## Arabidopsis thaliana At5g61240 (Cf-5 disease resistance protein-like)

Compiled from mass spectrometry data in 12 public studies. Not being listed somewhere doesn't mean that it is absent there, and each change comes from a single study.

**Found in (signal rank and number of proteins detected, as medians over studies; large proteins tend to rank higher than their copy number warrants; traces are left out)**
  embryo | no. 670 of 1900 (1 study)
  root | no. 1800 of 6600 (3 studies, 1100 to 3000)
  shoot | no. 1500 of 5000 (2 studies, 1100 to 1900)
  leaf | no. 1700 of 4300 (1 study)
  leaf epidermis (Arabidopsis thaliana with Fusarium graminearum) | no. 2000 of 3600 (1 study)
  seedling | no. 2400 of 4900 (4 studies, 1600 to 3600)
  leaf epidermis | no. 2300 of 3700 (1 study)
  whole plant | no. 3100 of 5100 (2 studies, 2100 to 4100)

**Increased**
  shoots of 14-day-old Arabidopsis thaliana seedlings grown on MS Gelzan plates; proUBQ10::sfGFP-MfnG (OMY-producing) vs wild type: 1.7x (n=3)

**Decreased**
  whole seedlings of Arabidopsis thaliana Col-0 grown 3 days in the dark; 24 h white light vs 0 h (etiolated): 1.7x (n=3)
  Arabidopsis thaliana plants; carbon starvation vs control with carbon, in atg7 knockout: 3.5x (n=4)